Hydin, Hydrocephalus-inducing protein in Mus musculus

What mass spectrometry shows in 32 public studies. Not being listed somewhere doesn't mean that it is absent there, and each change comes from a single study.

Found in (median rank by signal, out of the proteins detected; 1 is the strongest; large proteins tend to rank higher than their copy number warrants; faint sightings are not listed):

  fetal liver HSPCs | no. 450 of 3800 (1 study)
  sperm | no. 910 of 4600 (2 studies, 680 to 1100)
  cerebrospinal fluid | no. 560 of 1500 (2 studies, 72 to 1000)
  cortical GFP-negative cells | no. 1200 of 3900 (2 studies, 550 to 1900)
  epididymal white adipose tissue | no. 2000 of 6100 (2 studies)
  round spermatids | no. 2200 of 7000 (1 study)
  testis | no. 2500 of 7200 (2 studies, 1400 to 3600)
  blood basophils | no. 1900 of 3700 (1 study)
  spinal cord stem cell cultures | no. 2900 of 7700 (1 study)
  intestinal organoids | no. 2300 of 4600 (1 study)
  neural retina | no. 2800 of 5300 (1 study)
  cortico-hippocampal neurons | no. 2500 of 3800 (1 study)
  brown adipose tissue | no. 3300 of 6000 (2 studies, 2700 to 4000)
  cerebral cortex | no. 3800 of 6600 (1 study)
  pelvis | no. 4000 of 6100 (1 study)
  femur | no. 4100 of 6200 (1 study)
  forearm bone | no. 4300 of 6400 (1 study)
  lung fibroblasts | no. 4600 of 7100 (1 study)

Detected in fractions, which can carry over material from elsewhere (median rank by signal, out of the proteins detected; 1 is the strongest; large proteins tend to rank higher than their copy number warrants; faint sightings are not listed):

  reprogrammed hepatocytes, culture medium | no. 120 of 1700 (1 study)
  prefrontal cortex, synaptic membranes | no. 510 of 3100 (1 study)
  primary hepatocytes, culture medium | no. 540 of 2900 (1 study)
  dermal microvascular endothelial cells, extracellular vesicles | no. 730 of 3300 (1 study)
  hippocampus, synaptic membranes | no. 820 of 2900 (1 study)
  gonadal white adipocytes, culture medium | no. 1800 of 6900 (1 study)

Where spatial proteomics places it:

  cytoplasm | liver

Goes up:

  anti-CD40 (40 h) vs naive, in B cells purified from lymph nodes of adult C57BL/6 mice: quantified only in CD40 (n=3)
  differentiated enterocyte-like state (Wnt inhibition with IWP-2) vs crypt-like state (Wnt stimulation with CHIR99021), in mini-gut organoids grown from mouse Lgr5+ intestinal stem cells in Matrigel: 1.7-fold (n=3)
  differentiated (Wnt inhibition, IWP-2) vs crypt-like (Wnt stimulation, CHIR99021), in mini-gut organoids grown in Matrigel from mouse Lgr5+ intestinal stem cells: 1.6-fold (n=3)

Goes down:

  trametinib plus nintedanib (3 days) vs untreated, in secreted proteins in concentrated culture supernatant of mouse 9091 pancreatic cancer cells: 1.6-fold (n=3)
  liver-specific Lonp1 knockout vs wild type, in liver of mice: 2.2-fold (n=3)
  old (24 months) vs young (3 months), in whole lung of C57BL/6 mice: quantified only in young (n=4)
  cold (5 °C) vs thermoneutral (30 °C), 3 weeks, in subcutaneous white adipose tissue of male C57BL/6J mice: 1.5-fold (n=5)

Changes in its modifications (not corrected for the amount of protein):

  S1327 and/or T1328 phosphorylation (Q80W93): BCNU and auranofin (2 h) vs untreated, both without insulin, in 3T3-L1 adipocytes differentiated in culture from fibroblasts: 2.3-fold higher (n=4)